# Plasma lipids of Ldlr-/- mice fed a trans-unsaturated high-fat diet

Ldlr-/- mice lack the LDL receptor and develop high plasma LDL and atherosclerosis. Male and female mice were fed for 16 weeks on a 60% fat diet based entirely on partially hydrogenated vegetable shortening, a source of trans-monounsaturated fatty acids such as elaidic acid. Plasma glycerophospholipids, glycerolipids and cholesteryl esters were profiled by reversed-phase LC-MS in positive mode.

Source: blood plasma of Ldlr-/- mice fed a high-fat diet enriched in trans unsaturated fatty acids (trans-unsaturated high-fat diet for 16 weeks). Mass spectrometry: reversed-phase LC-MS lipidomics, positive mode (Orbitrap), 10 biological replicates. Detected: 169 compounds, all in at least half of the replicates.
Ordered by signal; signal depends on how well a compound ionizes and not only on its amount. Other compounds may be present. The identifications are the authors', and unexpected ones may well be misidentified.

1. PC 36:2
2. PC 34:1
3. PC 36:1
4. PC 34:2
5. PC 36:3
6. TG 54:3
7. TG 52:2
8. TG 54:4
9. PC 36:4
10. TG 52:3
11. LPC 16:0
12. LPC 18:1
13. PC 38:4
14. PC 38:5
15. LPC 18:0
16. PC 38:6
17. CE 20:4
18. TG 52:4
19. TG 54:5
20. TG 54:2
21. PC 38:3
22. CE 18:2
23. TG 56:6
24. PC 34:3
25. LPC 18:2
26. TG 52:1
27. TG 56:7
28. TG 54:6
29. CE 22:6
30. TG 52:5
31. TG 50:3
32. TG 56:5
33. TG 50:2
34. PC 40:6
35. PC 38:2
36. TG 56:3
37. PC 40:5
38. PC 36:5
39. PC 40:7
40. TG 50:4
41. TG 50:1
42. LPC 20:4
43. TG 56:8
44. TG 56:4
45. TG 58:8
46. TG 54:7
47. TG 52:6
48. PC 32:0
49. PC 34:0
50. CE 22:5
51. PC 38:7
52. CE 20:3
53. CE 18:1
54. LPC 16:1
55. PC 32:1
56. TG 58:7
57. PC 38:1
58. TG 58:6
59. TG 50:5
60. TG 56:2
61. PC 40:4
62. TG 54:1
63. LPC 20:3
64. PC 40:8
65. TG 48:3
66. TG 48:2
67. PC 32:2
68. PC 34:4
69. CE 18:3
70. DG 36:2
71. TG 58:5
72. TG 58:3
73. TG 54:8
74. PC 36:0
75. LPC 20:1
76. TG 52:7
77. TG 58:2
78. LPC 22:6
79. TG 50:6
80. PC 40:3
81. TG 58:4
82. LPC 22:5
83. TG 48:1
84. TG 60:7
85. PE 38:5
86. CE 20:5
87. LPC 20:2
88. CE 16:1
89. TG 60:8
90. PE 38:6
91. PC 42:6
92. DG 36:3
93. TG 56:1
94. DG 34:1
95. LPC 20:0
96. PC 40:2
97. PC 36:6
98. PC 42:5
99. PE 36:4
100. PC 42:9
101. TG 60:6
102. TG 60:3
103. PC 34:5
104. DG 32:2
105. DG 34:2
106. LPC 24:0
107. DG 36:1
108. PC 42:10
109. PC 42:7
110. TG 50:0
111. TG 60:2
112. TG 52:8
113. PE 36:2
114. PE 36:3
115. LPC 22:0
116. TG 50:7
117. PC 42:4
118. PE 40:7
119. LPE 20:4
120. LPC 18:3
121. LPE 18:1
122. DG 36:0
123. DG 38:2
124. TG 60:5
125. CE 22:4
126. TG 52:0
127. PC 32:3
128. TG 60:4
129. LPE 18:0
130. TG 48:0
131. LPC 14:0
132. LPE 16:0
133. PE 34:2
134. TG 58:1
135. CE 20:2
136. LPC 24:1
137. LPE 18:2
138. PC 38:8
139. PC 42:8
140. LPC 22:4
141. DG 38:4
142. PC 36:7
143. PE 34:1
144. DG 38:5
145. LPC 22:1
146. DG 34:0
147. DG 38:3
148. CE 16:0
149. LPE 22:6
150. PE 36:1
151. DG 36:4
152. PE 36:5
153. CE 24:6
154. LPE 22:5
155. DG 38:1
156. DG 32:0
157. CE 24:4
158. DG 38:6
159. PE 38:7
160. DG 34:3
161. LPC 22:3
162. CE 20:1
163. LPE 20:3
164. TG 60:1
165. PE 40:8
166. CE 24:5
167. CE 18:0
168. CE 24:3
169. DG 32:1 [found in 5 of 10]

PC 36:2, PC 34:1, PC 36:1 and PC 34:2 top the list, and triglycerides with two to four double bonds (TG 54:3, TG 52:2, TG 54:4, TG 52:3) fall within the top ten, consistent with abundant 18-carbon monounsaturated chains. Sum-composition annotations cannot tell cis from trans double bonds, and ionization efficiency differs between lipid classes, so ranks across classes are not true amounts.